## Chlorocebus sabaeus EMG1 N1-specific pseudouridine methyltransferase (EMG1)

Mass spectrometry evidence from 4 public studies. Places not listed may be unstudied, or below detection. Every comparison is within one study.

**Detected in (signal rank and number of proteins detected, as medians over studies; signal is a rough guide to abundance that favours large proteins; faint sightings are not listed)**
• COS-7 cells | rank 1100 of 7900 (1 study)
• Vero E6 cells | rank 1500 of 5100 (2 studies, 820 to 2200)
• Vero E6 cells (Chlorocebus sabaeus with Severe acute respiratory syndrome coronavirus 2) | rank 2100 of 4400 (3 studies, 870 to 2300)